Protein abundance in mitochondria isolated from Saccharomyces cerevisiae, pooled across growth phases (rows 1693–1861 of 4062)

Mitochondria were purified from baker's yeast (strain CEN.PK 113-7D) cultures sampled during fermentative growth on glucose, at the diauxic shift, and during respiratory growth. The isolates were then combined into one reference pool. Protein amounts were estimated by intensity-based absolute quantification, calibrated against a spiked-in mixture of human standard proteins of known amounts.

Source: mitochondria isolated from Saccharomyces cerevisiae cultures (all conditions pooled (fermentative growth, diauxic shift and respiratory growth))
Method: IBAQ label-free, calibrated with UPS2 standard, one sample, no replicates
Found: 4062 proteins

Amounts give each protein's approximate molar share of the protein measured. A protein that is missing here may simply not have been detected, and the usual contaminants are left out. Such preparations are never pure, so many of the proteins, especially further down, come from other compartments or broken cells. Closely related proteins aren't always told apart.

| rank | gene name | accession | description | abundance (ppm) | known location |
| --- | --- | --- | --- | --- | --- |
| 1693 | MCH1 | Q07376 | Probable transporter MCH1 | 15 | vacuole |
| 1694 | RAD27 | P26793 | Flap endonuclease 1 | 15 | nucleus and nucleolus |
| 1695 | COP1 | P53622 | Coatomer subunit alpha | 15 | cytoplasm and Golgi |
| 1696 | SFM1 | Q12314 | Protein arginine N-methyltransferase SFM1 | 15 | cytoplasm |
| 1697 | DBP3 | P20447 | ATP-dependent RNA helicase DBP3 | 15 | nucleus and nucleolus |
| 1698 | ENP1 | P38333 | Essential nuclear protein 1 | 15 | cytoplasm and nucleus |
| 1699 | YPT53 | P36019 | GTP-binding protein YPT53 | 15 | cell membrane |
| 1700 | YJR096W | P47137 | Uncharacterized oxidoreductase YJR096W | 15 |  |
| 1701 | GEP3 | Q08622 | Genetic interactor of prohibitins 3, mitochondrial | 15 | mitochondrion |
| 1702 | WRS1 | Q12109 | Tryptophan--tRNA ligase, cytoplasmic | 15 | cytoplasm |
| 1703 | UBA4 | P38820 | Adenylyltransferase and sulfurtransferase UBA4 | 15 | cytoplasm and cytosol |
| 1704 | SFK1 | P35735 | Protein SFK1 | 15 | cell membrane |
| 1705 | SOV1 | Q04748 | Protein SOV1, mitochondrial | 15 | mitochondrion |
| 1706 | VID27 | P40157 | Vacuolar import and degradation protein 27 | 15 | cytoplasm |
| 1707 | RPL37B | P51402 | Large ribosomal subunit protein eL37B | 15 | cytoplasm |
| 1708 | NUM1 | Q00402 | Nuclear migration protein NUM1 | 15 | bud tip |
| 1709 | APM3 | P38153 | AP-3 complex subunit mu | 15 | Golgi and cytoplasmic vesicle membrane |
| 1710 | ADH6 | Q04894 | NADP-dependent alcohol dehydrogenase 6 | 15 | cytoplasm and nucleus |
| 1711 | YDL124W | Q07551 | NADPH-dependent alpha-keto amide reductase | 15 | cytoplasm and nucleus |
| 1712 | MYO5 | Q04439 | Myosin-5 | 15 | cytoplasm and cytoskeleton |
| 1713 | MET22 | P32179 | 3'(2'),5'-bisphosphate nucleotidase | 15 | cytoplasm and nucleus |
| 1714 | DOA1 | P36037 | Protein DOA1 | 15 | nucleus and cytoplasm |
| 1715 | MRN1 | Q08925 | RNA-binding protein MRN1 | 15 | cytoplasm |
| 1716 | PFY1 | P07274 | Profilin | 15 | cytoplasm and cytoskeleton |
| 1717 | PHO85 | P17157 | Cyclin-dependent protein kinase PHO85 | 15 | cytoplasm and nucleus |
| 1718 | NPL4 | P33755 | Nuclear protein localization protein 4 | 15 | cytoplasm and perinuclear region |
| 1719 | PTC3 | P34221 | Protein phosphatase 2C homolog 3 | 15 | cytoplasm and nucleus |
| 1720 | PBY1 | P38254 | Probable tubulin--tyrosine ligase PBY1 | 14 | cytoplasm and p-body |
| 1721 | RPN8 | Q08723 | 26S proteasome regulatory subunit RPN8 | 14 |  |
| 1722 | SNZ1 | Q03148 | Pyridoxal 5'-phosphate synthase subunit SNZ1 | 14 |  |
| 1723 | PCT1 | P13259 | Choline-phosphate cytidylyltransferase | 14 | membrane |
| 1724 | RAX1 | Q08760 | Bud site selection protein RAX1 | 14 | cell membrane and bud neck |
| 1725 | DCD1 | P06773 | Deoxycytidylate deaminase | 14 |  |
| 1726 | MTC1 | P47018 | Maintenance of telomere capping protein 1 | 14 | cytoplasm and cytoplasmic vesicle |
| 1727 | INO80 | P53115 | Chromatin-remodeling ATPase INO80 | 14 | nucleus |
| 1728 | PIB2 | P53191 | Glutamine sensor PIB2 | 14 | vacuole |
| 1729 | PUP3 | P25451 | Proteasome subunit beta type-3 | 14 | cytoplasm and nucleus |
| 1730 | SRO9 | P25567 | RNA-binding protein SRO9 | 14 | cytoplasm |
| 1731 | SEC1 | P30619 | Protein transport protein SEC1 | 14 |  |
| 1732 | BPT1 | P14772 | Bile pigment transporter 1 | 14 | vacuole |
| 1733 | URA1 | P28272 | Dihydroorotate dehydrogenase (fumarate) | 14 | cytoplasm |
| 1734 | MPD1 | Q12404 | Protein disulfide-isomerase MPD1 | 14 | endoplasmic reticulum |
| 1735 | KTR3 | P38130 | Probable mannosyltransferase KTR3 | 14 | membrane |
| 1736 | OYE3 | P41816 | NADPH dehydrogenase 3 | 14 |  |
| 1737 | TMA17 | Q12513 | Translation machinery-associated protein 17 | 14 | cytoplasm and nucleus |
| 1738 | AIM11 | P87275 | Altered inheritance of mitochondria protein 11 | 14 | membrane |
| 1739 | JAC1 | P53193 | J-type co-chaperone JAC1, mitochondrial | 14 | mitochondrion |
| 1740 | TIM18 | Q08749 | Mitochondrial import inner membrane translocase subunit TIM18 | 14 | mitochondrion |
| 1741 | NAN1 | Q02931 | NET1-associated nuclear protein 1 | 14 | nucleus and nucleolus |
| 1742 | PMI40 | P29952 | Mannose-6-phosphate isomerase | 14 | cytoplasm |
| 1743 | RBG2 | P53295 | Ribosome-interacting GTPase 2 | 14 | cytoplasm |
| 1744 | SUS1 | Q6WNK7 | SAGA complex subunit SUS1 | 14 | nucleus and nucleoplasm |
| 1745 | YFR006W | P43590 | Uncharacterized peptidase YFR006W | 14 | membrane |
| 1746 | AI2 | P03876 | Putative COX1/OXI3 intron 2 protein | 14 | mitochondrion |
| 1747 | OST6 | Q03723 | Dolichyl-diphosphooligosaccharide--protein glycosyltransferase subunit OST6 | 14 | endoplasmic reticulum |
| 1748 | APT1 | P49435 | Adenine phosphoribosyltransferase 1 | 14 | cytoplasm and nucleus |
| 1749 | DNF3 | Q12674 | Probable phospholipid-transporting ATPase DNF3 | 14 | Golgi and endosome membrane |
| 1750 | PBN1 | P25580 | Protein PBN1 | 14 | endoplasmic reticulum |
| 1751 | SCT1 | P32784 | Glycerol-3-phosphate O-acyltransferase 1 | 14 | endoplasmic reticulum |
| 1752 | UBP6 | P43593 | Ubiquitin carboxyl-terminal hydrolase 6 | 14 |  |
| 1753 | RSC4 | Q02206 | Chromatin structure-remodeling complex subunit RSC4 | 14 | nucleus |
| 1754 | SNF4 | P12904 | 5'-AMP-activated protein kinase subunit gamma | 14 | nucleus and cytoplasm |
| 1755 | BRX1 | Q08235 | Ribosome biogenesis protein BRX1 | 14 | nucleus and nucleolus |
| 1756 | RET3 | P53600 | Coatomer subunit zeta | 14 | cytoplasm and Golgi |
| 1757 | KEL1 | P38853 | Kelch repeat-containing protein 1 | 14 |  |
| 1758 | SGN1 | P40561 | RNA-binding protein SGN1 | 14 | cytoplasm |
| 1759 | SRP14 | P38985 | Signal recognition particle subunit SRP14 | 13 | cytoplasm and nucleus |
| 1760 | AIM32 | Q04689 | Altered inheritance of mitochondria protein 32 | 13 |  |
| 1761 | GRX4 | P32642 | Monothiol glutaredoxin-4 | 13 |  |
| 1762 | ASM4 | Q05166 | Nucleoporin ASM4 | 13 | nucleus and nuclear pore complex |
| 1763 | ROT2 | P38138 | Glucosidase 2 subunit alpha | 13 | endoplasmic reticulum |
| 1764 | TAF11 | Q04226 | Transcription initiation factor TFIID subunit 11 | 13 | nucleus |
| 1765 | UTP4 | Q06679 | U3 small nucleolar RNA-associated protein 4 | 13 | nucleus and nucleolus |
| 1766 | SEG1 | Q04279 | Eisosome protein SEG1 | 13 | cell membrane |
| 1767 | UBC6 | P33296 | Ubiquitin-conjugating enzyme E2 6 | 13 | endoplasmic reticulum |
| 1768 | YDL086W | Q07505 | Putative carboxymethylenebutenolidase | 13 |  |
| 1769 | GUF1 | P46943 | Translation factor GUF1, mitochondrial | 13 | mitochondrion |
| 1770 | YBR230W-A | Q3E762 | Uncharacterized protein YBR230W-A | 13 |  |
| 1771 | ARP5 | P53946 | Actin-related protein 5 | 13 | nucleus |
| 1772 | USB1 | Q12208 | U6 snRNA phosphodiesterase 1 | 13 | nucleus and mitochondrion |
| 1773 | SHB17 | P36136 | Sedoheptulose 1,7-bisphosphatase | 13 | cytoplasm and nucleus |
| 1774 | PYP1 | P53981 | Polyol phosphate phosphatase PYP1 | 13 | cytoplasm and nucleus |
| 1775 | MMM1 | P41800 | Maintenance of mitochondrial morphology protein 1 | 13 | endoplasmic reticulum |
| 1776 | DBP8 | P38719 | ATP-dependent RNA helicase DBP8 | 13 | nucleus and nucleolus |
| 1777 | NPR1 | P22211 | Nitrogen permease reactivator protein | 13 | cytoplasm |
| 1778 | UTP15 | Q04305 | U3 small nucleolar RNA-associated protein 15 | 13 | nucleus and nucleolus |
| 1779 | PRE7 | P23724 | Proteasome subunit beta type-6 | 13 | cytoplasm and nucleus |
| 1780 | MNS1 | P32906 | Endoplasmic reticulum mannosyl-oligosaccharide 1,2-alpha-mannosidase | 13 | endoplasmic reticulum |
| 1781 | SDO1 | Q07953 | Ribosome maturation protein SDO1 | 13 | cytoplasm and nucleus |
| 1782 | PET127 | P32606 | Putative mitochondrial translation system component PET127 | 13 | mitochondrion |
| 1783 | SRP72 | P38688 | Signal recognition particle subunit SRP72 | 13 | cytoplasm and endoplasmic reticulum |
| 1784 | SUV3 | P32580 | ATP-dependent RNA helicase SUV3, mitochondrial | 13 | mitochondrion |
| 1785 | UBX4 | P54730 | UBX domain-containing protein 4 | 13 | nucleus and cytoplasm |
| 1786 | ATG42 | P38109 | Vacuolar serine-type carboxypeptidase ATG42 | 13 | vacuole |
| 1787 | YLR361C-A | Q3E795 | Uncharacterized protein YLR361C-A | 13 |  |
| 1788 | YAP1801 | P38856 | Clathrin coat assembly protein AP180A | 13 | bud and bud neck |
| 1789 | RER2 | P35196 | Dehydrodolichyl diphosphate synthase complex subunit RER2 | 13 | endoplasmic reticulum |
| 1790 | MMT1 | Q03218 | Mitochondrial metal transporter 1 | 13 | mitochondrion |
| 1791 | COQ10 | Q08058 | Coenzyme Q-binding protein COQ10, mitochondrial | 13 | mitochondrion |
| 1792 | RPO41 | P13433 | DNA-directed RNA polymerase, mitochondrial | 13 | mitochondrion |
| 1793 | AGC1 | Q12482 | Mitochondrial aspartate-glutamate transporter AGC1 | 13 | mitochondrion |
| 1794 | MIT1 | P40002 | Transcriptional regulator MIT1 | 13 | cytoplasm and nucleus |
| 1795 | PEX19 | Q07418 | Peroxisomal membrane protein import receptor PEX19 | 13 | cytoplasm and peroxisome |
| 1796 | RNA1 | P11745 | Ran GTPase-activating protein 1 | 13 | cytoplasm |
| 1797 | SPG4 | Q04438 | Stationary phase protein 4 | 13 |  |
| 1798 | NHP10 | Q03435 | Non-histone protein 10 | 13 | nucleus |
| 1799 | PBP1 | P53297 | PAB1-binding protein 1 | 13 | cytoplasm and nucleus |
| 1800 | INP54 | Q08227 | Phosphatidylinositol 4,5-bisphosphate 5-phosphatase INP54 | 13 | endoplasmic reticulum |
| 1801 | TPK3 | P05986 | cAMP-dependent protein kinase type 3 | 13 |  |
| 1802 | MRX5 | P47007 | MIOREX complex component 5 | 13 | mitochondrion |
| 1803 | GLO4 | Q12320 | Hydroxyacylglutathione hydrolase, mitochondrial | 13 | mitochondrion |
| 1804 | KTR1 | P27810 | Alpha-1,2 mannosyltransferase KTR1 | 13 | Golgi |
| 1805 | GDA1 | P32621 | Guanosine-diphosphatase | 13 | Golgi |
| 1806 | MCM5 | P29496 | Minichromosome maintenance protein 5 | 13 | nucleus |
| 1807 | VPS13 | Q07878 | Intermembrane lipid transfer protein VPS13 | 13 | endosome membrane and mitochondrion |
| 1808 | UBX2 | Q04228 | UBX domain-containing protein 2 | 13 | endoplasmic reticulum |
| 1809 | ARL3 | Q02804 | ADP-ribosylation factor-like protein 3 | 13 | Golgi |
| 1810 | POR2 | P40478 | Non-selective voltage-gated ion channel 2 | 13 | mitochondrion |
| 1811 | RPB5 | P20434 | DNA-directed RNA polymerases I, II, and III subunit RPABC1 | 12 | nucleus |
| 1812 | YCK3 | P39962 | Casein kinase I homolog 3 | 12 | cell membrane and nucleus |
| 1813 | LSO2 | Q3E772 | Protein LSO2 | 12 | nucleus and cytoplasm |
| 1814 | MNN10 | P50108 | Probable alpha-1,6-mannosyltransferase MNN10 | 12 | endoplasmic reticulum and Golgi |
| 1815 | NNR2 | P36059 | ATP-dependent (S)-NAD(P)H-hydrate dehydratase | 12 | cytoplasm |
| 1816 | EMC10 | Q12025 | Endoplasmic reticulum membrane protein complex subunit 10 | 12 | endoplasmic reticulum |
| 1817 | GTS1 | P40956 | Protein GTS1 | 12 | nucleus |
| 1818 | FSH3 | Q99369 | Family of serine hydrolases 3 | 12 |  |
| 1819 | MEX67 | Q99257 | mRNA export factor MEX67 | 12 | nucleus and cytoplasm |
| 1820 | KIN1 | P13185 | Serine/threonine protein kinase KIN1 | 12 | cytoplasm and cell membrane |
| 1821 | YAK1 | P14680 | Dual specificity protein kinase YAK1 | 12 | cytoplasm and nucleus |
| 1822 | YSA1 | Q01976 | ADP-ribose pyrophosphatase | 12 |  |
| 1823 | SRP1 | Q02821 | Importin subunit alpha | 12 | cytoplasm and perinuclear region |
| 1824 | MHP1 | P43638 | MAP-homologous protein 1 | 12 | cytoplasm and cytoskeleton |
| 1825 | ENT3 | P47160 | Epsin-3 | 12 | cytoplasm and Golgi |
| 1826 | YGL114W | P53134 | Putative oligopeptide transporter YGL114W | 12 | membrane |
| 1827 | GIM5 | Q04493 | Prefoldin subunit 5 | 12 |  |
| 1828 | CEP3 | P40969 | Centromere DNA-binding protein complex CBF3 subunit B | 12 | nucleus and chromosome |
| 1829 | OAR1 | P35731 | 3-oxoacyl-[acyl-carrier-protein] reductase | 12 | mitochondrion |
| 1830 | MSO1 | P53604 | Protein MSO1 | 12 |  |
| 1831 | GCY1 | P14065 | Glycerol 2-dehydrogenase (NADP(+)) | 12 | cytoplasm |
| 1832 | GCS1 | P35197 | ADP-ribosylation factor GTPase-activating protein GCS1 | 12 | cytoplasm and mitochondrion |
| 1833 | GRX7 | P38068 | Monothiol glutaredoxin-7 | 12 |  |
| 1834 | LAP2 | Q10740 | Leucine aminopeptidase 2 | 12 | cytoplasm and nucleus |
| 1835 | GUP1 | P53154 | Membrane-bound O-acyltransferase GUP1 | 12 | cell membrane and endoplasmic reticulum |
| 1836 | YPK2 | P18961 | Serine/threonine-protein kinase YPK2/YKR2 | 12 | cytoplasm |
| 1837 | MRM2 | P53123 | rRNA methyltransferase 2, mitochondrial | 12 | mitochondrion |
| 1838 | TBF1 | Q02457 | Protein TBF1 | 12 | nucleus and chromosome |
| 1839 | CAB4 | P53332 | Phosphopantetheine adenylyltransferase | 12 | cytoplasm and nucleus |
| 1840 | GLY1 | P37303 | Low specificity L-threonine aldolase | 12 |  |
| 1841 | NOP7 | P53261 | Pescadillo homolog | 12 | nucleus and nucleolus |
| 1842 | FAT1 | P38225 | Very long-chain fatty acid transport protein | 12 | lipid droplet and cell membrane |
| 1843 | CSM1 | P25651 | Monopolin complex subunit CSM1 | 12 | nucleus and nucleolus |
| 1844 | CHS5 | Q12114 | Chitin biosynthesis protein CHS5 | 12 | Golgi |
| 1845 | FEX1 | Q08913 | Fluoride export protein 1 | 12 | cell membrane |
| 1846 | EMG1 | Q06287 | Ribosomal RNA small subunit methyltransferase NEP1 | 12 | nucleus and nucleolus |
| 1847 | PMR1 | P13586 | Calcium-transporting ATPase 1 | 12 | Golgi |
| 1848 | DLS1 | P40366 | Protein DLS1 | 12 | nucleus |
| 1849 | GLN3 | P18494 | Nitrogen regulatory protein GLN3 | 12 | nucleus |
| 1850 | NAB2 | P32505 | Nuclear polyadenylated RNA-binding protein NAB2 | 12 | nucleus and cytoplasm |
| 1851 | CUZ1 | P53899 | CDC48-associated ubiquitin-like/zinc finger protein 1 | 12 | cytoplasm and nucleus |
| 1852 | MNN2 | P38069 | Alpha-1,2-mannosyltransferase MNN2 | 12 | Golgi |
| 1853 | BOL3 | P39724 | BolA-like protein 3 | 12 | mitochondrion |
| 1854 | IMP4 | P53941 | U3 small nucleolar ribonucleoprotein protein IMP4 | 11 | nucleus and nucleolus |
| 1855 | PNS1 | Q12412 | Protein PNS1 | 11 | cell membrane |
| 1856 | MAM3 | Q12296 | Protein MAM3 | 11 | vacuole |
| 1857 | MNR2 | P35724 | Manganese resistance protein MNR2 | 11 | membrane |
| 1858 | CIC1 | P38779 | Proteasome-interacting protein CIC1 | 11 | nucleus and nucleolus |
| 1859 | YIP4 | P53093 | Protein YIP4 | 11 | Golgi |
| 1860 | RRP12 | Q12754 | Ribosomal RNA-processing protein 12 | 11 | cytoplasm and nucleus |
| 1861 | TY1B-OL | Q12273 | Transposon Ty1-OL Gag-Pol polyprotein | 11 | cytoplasm and nucleus |